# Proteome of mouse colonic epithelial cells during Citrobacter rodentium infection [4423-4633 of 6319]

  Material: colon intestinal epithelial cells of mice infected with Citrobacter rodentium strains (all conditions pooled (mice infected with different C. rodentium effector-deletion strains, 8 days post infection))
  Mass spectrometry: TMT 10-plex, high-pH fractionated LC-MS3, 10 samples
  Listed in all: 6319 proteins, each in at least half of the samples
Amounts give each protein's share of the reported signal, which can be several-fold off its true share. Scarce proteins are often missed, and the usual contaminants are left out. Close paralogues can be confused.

| gene name | protein name | organism | amount (ppm) |
| --- | --- | --- | --- |
| Mtmr3 | Phosphatidylinositol-3,5-bisphosphate 3-phosphatase MTMR3 | Mus musculus | 31 |
| Fcgrt | IgG receptor FcRn large subunit p51 | Mus musculus | 31 |
| Txndc17 | Thioredoxin domain-containing protein 17 | Mus musculus | 31 |
| Bag3 | BAG family molecular chaperone regulator 3 | Mus musculus | 31 |
| rpsK | 30S ribosomal protein S11 | Citrobacter rodentium | 31 |
| Ptprg | Receptor-type tyrosine-protein phosphatase gamma | Mus musculus | 31 |
| Atf2 | Cyclic AMP-dependent transcription factor ATF-2 | Mus musculus | 31 |
| Slc30a6 | Zinc transporter 6 | Mus musculus | 31 |
| Marcksl1 | MARCKS-related protein | Mus musculus | 31 |
| Dhrs13 | Dehydrogenase/reductase SDR family member 13 | Mus musculus | 31 |
| Coil | Coilin | Mus musculus | 31 |
| rfaD | ADP-L-glycero-D-manno-heptose-6-epimerase | Citrobacter rodentium | 31 |
| Snip1 | Smad nuclear-interacting protein 1 | Mus musculus | 31 |
| Slc22a23 | Solute carrier family 22 member 23 | Mus musculus | 31 |
| Meaf6 | Chromatin modification-related protein MEAF6 | Mus musculus | 31 |
| Sh3bgrl3 | SH3 domain-binding glutamic acid-rich-like protein 3 | Mus musculus | 31 |
| Vps37a | Vacuolar protein sorting-associated protein 37A | Mus musculus | 31 |
| Gmppb | Mannose-1-phosphate guanylyltransferase catalytic subunit beta | Mus musculus | 31 |
| Yipf5 | Protein YIPF5 | Mus musculus | 31 |
| Map2k4 | Dual specificity mitogen-activated protein kinase kinase 4 | Mus musculus | 31 |
| Bud13 | BUD13 homolog | Mus musculus | 31 |
| Nr2f2 | COUP transcription factor 2 | Mus musculus | 31 |
| Cotl1 | Coactosin-like protein | Mus musculus | 31 |
| Anks1a | Ankyrin repeat and SAM domain-containing protein 1A | Mus musculus | 31 |
| Fbxl20 | F-box/LRR-repeat protein 20 | Mus musculus | 31 |
| Lgals1 | Galectin-1 | Mus musculus | 31 |
| Gramd2b | GRAM domain-containing protein 2B | Mus musculus | 30 |
| Apobec1 | C->U-editing enzyme APOBEC-1 | Mus musculus | 30 |
| Herc4 | Probable E3 ubiquitin-protein ligase HERC4 | Mus musculus | 30 |
| Pcid2 | PCI domain-containing protein 2 | Mus musculus | 30 |
| Gtf2b | Transcription initiation factor IIB | Mus musculus | 30 |
| Fmo5 | Flavin-containing monooxygenase 5 | Mus musculus | 30 |
| Itpa | Inosine triphosphate pyrophosphatase | Mus musculus | 30 |
| gdhA | Glutamate dehydrogenase | Citrobacter rodentium | 30 |
| Cftr | Cystic fibrosis transmembrane conductance regulator | Mus musculus | 30 |
| Lrrc75a | Leucine-rich repeat-containing protein 75A | Mus musculus | 30 |
| Gpkow | G-patch domain and KOW motifs-containing protein | Mus musculus | 30 |
| Paip2 | Polyadenylate-binding protein-interacting protein 2 | Mus musculus | 30 |
| Tyw1 | S-adenosyl-L-methionine-dependent tRNA 4-demethylwyosine synthase TYW1 | Mus musculus | 30 |
| Snx7 | Sorting nexin-7 | Mus musculus | 30 |
| Stx6 | Syntaxin-6 | Mus musculus | 30 |
| Mpc1 | Mitochondrial pyruvate carrier 1 | Mus musculus | 30 |
| Gtpbp3 | 5-taurinomethyluridine-[tRNA] synthase subunit GTPB3, mitochondrial | Mus musculus | 30 |
| Dnajc4 | DnaJ homolog subfamily C member 4 | Mus musculus | 30 |
| Phf10 | PHD finger protein 10 | Mus musculus | 30 |
| Fdx2 | Ferredoxin-2, mitochondrial | Mus musculus | 30 |
| Tspan3 | Tetraspanin-3 | Mus musculus | 30 |
| Coa5 | Cytochrome c oxidase assembly factor 5 | Mus musculus | 30 |
| Ikbkg | NF-kappa-B essential modulator | Mus musculus | 30 |
| Dctn3 | Dynactin subunit 3 | Mus musculus | 30 |
| Nfx1 | Transcriptional repressor NF-X1 | Mus musculus | 30 |
| Rab8b | Ras-related protein Rab-8B | Mus musculus | 30 |
| Stau2 | Double-stranded RNA-binding protein Staufen homolog 2 | Mus musculus | 30 |
| znuA | High-affinity zinc uptake system protein | Citrobacter rodentium | 30 |
| Guk1 | Guanylate kinase | Mus musculus | 30 |
| Ints14 | Integrator complex subunit 14 | Mus musculus | 30 |
| Nrf1 | Nuclear respiratory factor 1 | Mus musculus | 30 |
| Paxip1 | PAX-interacting protein 1 | Mus musculus | 30 |
| Gk5 | Glycerol kinase 5 | Mus musculus | 30 |
| Dera | Deoxyribose-phosphate aldolase | Mus musculus | 30 |
| Usp6nl | USP6 N-terminal-like protein | Mus musculus | 30 |
| Rpf1 | Ribosome production factor 1 | Mus musculus | 30 |
| Ing3 | Inhibitor of growth protein 3 | Mus musculus | 30 |
| Herpud1 | Homocysteine-responsive endoplasmic reticulum-resident ubiquitin-like domain member 1 protein | Mus musculus | 30 |
| Rpusd4 | Pseudouridylate synthase RPUSD4, mitochondrial | Mus musculus | 30 |
| Cpne1 | Copine-1 | Mus musculus | 30 |
| Nt5e | 5'-nucleotidase | Mus musculus | 30 |
| Q3TTL0 | Uncharacterized protein C3orf38 homolog | Mus musculus | 30 |
| Ppp1cc | Serine/threonine-protein phosphatase PP1-gamma catalytic subunit | Mus musculus | 30 |
| Ankzf1 | tRNA endonuclease ANKZF1 | Mus musculus | 30 |
| bamA | Outer membrane protein assembly factor BamA | Citrobacter rodentium | 30 |
| Tnpo3 | Transportin-3 | Mus musculus | 30 |
| Cnn3 | Calponin-3 | Mus musculus | 30 |
| Tmem201 | Transmembrane protein 201 | Mus musculus | 30 |
| Polr1d | DNA-directed RNA polymerases I and III subunit RPAC2 | Mus musculus | 30 |
| Pgm3 | Phosphoacetylglucosamine mutase | Mus musculus | 30 |
| Pmvk | Phosphomevalonate kinase | Mus musculus | 29 |
| Stambpl1 | AMSH-like protease | Mus musculus | 29 |
| B3gnt6 | Acetylgalactosaminyl-O-glycosyl-glycoprotein beta-1,3-N-acetylglucosaminyltransferase | Mus musculus | 29 |
| Zc3hc1 | Zinc finger C3HC-type protein 1 | Mus musculus | 29 |
| Dusp3 | Dual specificity protein phosphatase 3 | Mus musculus | 29 |
| serA | D-3-phosphoglycerate dehydrogenase | Citrobacter rodentium | 29 |
| Mrpl18 | Large ribosomal subunit protein uL18m | Mus musculus | 29 |
| Chordc1 | Cysteine and histidine-rich domain-containing protein 1 | Mus musculus | 29 |
| Gpat4 | Glycerol-3-phosphate acyltransferase 4 | Mus musculus | 29 |
| Wnk1 | Serine/threonine-protein kinase WNK1 | Mus musculus | 29 |
| Cmpk2 | UMP-CMP kinase 2, mitochondrial | Mus musculus | 29 |
| Tnrc18 | Trinucleotide repeat-containing gene 18 protein | Mus musculus | 29 |
| Card10 | Caspase recruitment domain-containing protein 10 | Mus musculus | 29 |
| Cemip2 | Cell surface hyaluronidase | Mus musculus | 29 |
| Nudt2 | Bis(5'-nucleosyl)-tetraphosphatase [asymmetrical] | Mus musculus | 29 |
| Hpx | Hemopexin | Mus musculus | 29 |
| Tmem41a | Transmembrane protein 41A | Mus musculus | 29 |
| Scamp5 | Secretory carrier-associated membrane protein 5 | Mus musculus | 29 |
| Nid1 | Nidogen-1 | Mus musculus | 29 |
| Morc3 | MORC family CW-type zinc finger protein 3 | Mus musculus | 29 |
| Lsm7 | U6 snRNA-associated Sm-like protein LSm7 | Mus musculus | 29 |
| Atp1b3 | Sodium/potassium-transporting ATPase subunit beta-3 | Mus musculus | 29 |
| Tmem208 | Transmembrane protein 208 | Mus musculus | 29 |
| Cop1 | E3 ubiquitin-protein ligase COP1 | Mus musculus | 29 |
| Chaf1a | Chromatin assembly factor 1 subunit A | Mus musculus | 29 |
| Smn1 | Survival motor neuron protein | Mus musculus | 29 |
| Slc35f6 | Solute carrier family 35 member F6 | Mus musculus | 29 |
| Ube2g2 | Ubiquitin-conjugating enzyme E2 G2 | Mus musculus | 29 |
| Ep300 | Histone acetyltransferase p300 | Mus musculus | 29 |
| Chil3 | Chitinase-like protein 3 | Mus musculus | 29 |
| Abhd12 | Lysophosphatidylserine lipase ABHD12 | Mus musculus | 29 |
| Arsb | Arylsulfatase B | Mus musculus | 29 |
| rplN | 50S ribosomal protein L14 | Citrobacter rodentium | 29 |
| Pld3 | 5'-3' exonuclease PLD3 | Mus musculus | 29 |
| Maea | E3 ubiquitin-protein transferase MAEA | Mus musculus | 29 |
| Lman2l | VIP36-like protein | Mus musculus | 29 |
| Lcorl | Ligand-dependent nuclear receptor corepressor-like protein | Mus musculus | 29 |
| cspC | Cold shock-like protein CspC | Citrobacter rodentium | 29 |
| Cdc42ep4 | Cdc42 effector protein 4 | Mus musculus | 29 |
| Tbk1 | Serine/threonine-protein kinase TBK1 | Mus musculus | 29 |
| Anapc4 | Anaphase-promoting complex subunit 4 | Mus musculus | 29 |
| Gsta4 | Glutathione S-transferase A4 | Mus musculus | 29 |
| Yap1 | Transcriptional coactivator YAP1 | Mus musculus | 29 |
| B3gat3 | Galactosylgalactosylxylosylprotein 3-beta-glucuronosyltransferase 3 | Mus musculus | 29 |
| Alad | Delta-aminolevulinic acid dehydratase | Mus musculus | 29 |
| Rigi | Antiviral innate immune response receptor RIG-I | Mus musculus | 29 |
| Gripap1 | GRIP1-associated protein 1 | Mus musculus | 29 |
| Rasa2 | Ras GTPase-activating protein 2 | Mus musculus | 29 |
| Tppp | Tubulin polymerization-promoting protein | Mus musculus | 29 |
| Nkap | NF-kappa-B-activating protein | Mus musculus | 29 |
| Spout1 | 28S rRNA (uridine-N(3))-methyltransferase | Mus musculus | 28 |
| Pdss1 | All trans-polyprenyl-diphosphate synthase PDSS1 | Mus musculus | 28 |
| Ngdn | Neuroguidin | Mus musculus | 28 |
| ROD_45901 | Putative membrane protein | Citrobacter rodentium | 28 |
| Pafah1b1 | Platelet-activating factor acetylhydrolase IB subunit beta | Mus musculus | 28 |
| Gtf2h2 | General transcription factor IIH subunit 2 | Mus musculus | 28 |
| Mrgbp | MRG/MORF4L-binding protein | Mus musculus | 28 |
| Syne3 | Nesprin-3 | Mus musculus | 28 |
| Cwc25 | Pre-mRNA-splicing factor CWC25 homolog | Mus musculus | 28 |
| rne | Ribonuclease E | Citrobacter rodentium | 28 |
| Wac | WW domain-containing adapter protein with coiled-coil | Mus musculus | 28 |
| Tmem259 | Membralin | Mus musculus | 28 |
| rplK | 50S ribosomal protein L11 | Citrobacter rodentium | 28 |
| Sema4a | Semaphorin-4A | Mus musculus | 28 |
| Zfyve19 | Abscission/NoCut checkpoint regulator | Mus musculus | 28 |
| Nudt8 | Mitochondrial coenzyme A diphosphatase NUDT8 | Mus musculus | 28 |
| Ptprh | Receptor-type tyrosine-protein phosphatase H | Mus musculus | 28 |
| Birc5 | Baculoviral IAP repeat-containing protein 5 | Mus musculus | 28 |
| Lgalsl | Galectin-related protein | Mus musculus | 28 |
| Suz12 | Polycomb protein Suz12 | Mus musculus | 28 |
| Exosc5 | Exosome complex component RRP46 | Mus musculus | 28 |
| ROD_04751 | UPF0234 protein ROD_04751 | Citrobacter rodentium | 28 |
| Dram2 | DNA damage-regulated autophagy modulator protein 2 | Mus musculus | 28 |
| Vdr | Vitamin D3 receptor | Mus musculus | 28 |
| Smg1 | Serine/threonine-protein kinase SMG1 | Mus musculus | 28 |
| Trappc4 | Trafficking protein particle complex subunit 4 | Mus musculus | 28 |
| pnp | Polyribonucleotide nucleotidyltransferase | Citrobacter rodentium | 28 |
| Uevld | Ubiquitin-conjugating enzyme E2 variant 3 | Mus musculus | 28 |
| S100a1 | Protein S100-A1 | Mus musculus | 28 |
| Cenpu | Centromere protein U | Mus musculus | 28 |
| Cbx8 | Chromobox protein homolog 8 | Mus musculus | 28 |
| glyS | Glycine--tRNA ligase beta subunit | Citrobacter rodentium | 28 |
| Grk2 | Beta-adrenergic receptor kinase 1 | Mus musculus | 28 |
| Mtpn | Myotrophin | Mus musculus | 28 |
| cesT | T3SS chaperone CesT | Citrobacter rodentium | 28 |
| Eml3 | Echinoderm microtubule-associated protein-like 3 | Mus musculus | 28 |
| Srpk1 | SRSF protein kinase 1 | Mus musculus | 28 |
| Slc39a14 | Metal cation symporter ZIP14 | Mus musculus | 28 |
| Baiap2l2 | BAR/IMD domain-containing adapter protein 2-like 2 | Mus musculus | 28 |
| Znf280c | Zinc finger protein 280C | Mus musculus | 28 |
| Pex13 | Peroxisomal membrane protein PEX13 | Mus musculus | 28 |
| Cldn15 | Claudin-15 | Mus musculus | 28 |
| Pard6b | Partitioning defective 6 homolog beta | Mus musculus | 28 |
| sucC | Succinate--CoA ligase | Citrobacter rodentium | 28 |
| Abt1 | Activator of basal transcription 1 | Mus musculus | 28 |
| Mcrs1 | Microspherule protein 1 | Mus musculus | 28 |
| Znrd2 | Protein ZNRD2 | Mus musculus | 28 |
| Cavin2 | Caveolae-associated protein 2 | Mus musculus | 28 |
| Hepacam2 | HEPACAM family member 2 | Mus musculus | 28 |
| clpB | Chaperone protein ClpB | Citrobacter rodentium | 28 |
| ppiD | Peptidylprolyl isomerase | Citrobacter rodentium | 28 |
| Slc1a1 | Excitatory amino acid transporter 3 | Mus musculus | 28 |
| Tubb6 | Tubulin beta-6 chain | Mus musculus | 28 |
| Cgas | Cyclic GMP-AMP synthase | Mus musculus | 28 |
| Ap4m1 | AP-4 complex subunit mu-1 | Mus musculus | 28 |
| Xpo4 | Exportin-4 | Mus musculus | 28 |
| Tbc1d13 | TBC1 domain family member 13 | Mus musculus | 28 |
| Prkacb | cAMP-dependent protein kinase catalytic subunit beta | Mus musculus | 28 |
| Sc5d | Lathosterol oxidase | Mus musculus | 28 |
| Rpa3 | Replication protein A 14 kDa subunit | Mus musculus | 28 |
| Klhl9 | Kelch-like protein 9 | Mus musculus | 28 |
| Znf143 | Zinc finger protein 143 | Mus musculus | 27 |
| Lsm14b | Protein LSM14 homolog B | Mus musculus | 27 |
| Cnot3 | CCR4-NOT transcription complex subunit 3 | Mus musculus | 27 |
| Trpm7 | Transient receptor potential cation channel subfamily M member 7 | Mus musculus | 27 |
| Trpm6 | Transient receptor potential cation channel subfamily M member 6 | Mus musculus | 27 |
| Jagn1 | Protein jagunal homolog 1 | Mus musculus | 27 |
| Q9CPS8 | Small membrane A-kinase anchor protein | Mus musculus | 27 |
| Khnyn | Protein KHNYN | Mus musculus | 27 |
| Clasrp | CLK4-associating serine/arginine rich protein | Mus musculus | 27 |
| Galk2 | N-acetylgalactosamine kinase | Mus musculus | 27 |
| rplC | 50S ribosomal protein L3 | Citrobacter rodentium | 27 |
| Ing4 | Inhibitor of growth protein 4 | Mus musculus | 27 |
| Agfg1 | Arf-GAP domain and FG repeat-containing protein 1 | Mus musculus | 27 |
| Mnat1 | CDK-activating kinase assembly factor MAT1 | Mus musculus | 27 |
| Phf20l1 | PHD finger protein 20-like protein 1 | Mus musculus | 27 |
| rpsF | 30S ribosomal protein S6 | Citrobacter rodentium | 27 |
| ROD_31431 | Potassium binding protein Kbp | Citrobacter rodentium | 27 |
| Cracr2b | EF-hand calcium-binding domain-containing protein 4A | Mus musculus | 27 |
| Snx12 | Sorting nexin-12 | Mus musculus | 27 |
| Orc3 | Origin recognition complex subunit 3 | Mus musculus | 27 |
| Slco2a1 | Solute carrier organic anion transporter family member 2A1 | Mus musculus | 27 |
| Wbp4 | WW domain-binding protein 4 | Mus musculus | 27 |
| stpA | DNA-binding protein | Citrobacter rodentium | 27 |
| Apc | Adenomatous polyposis coli protein | Mus musculus | 27 |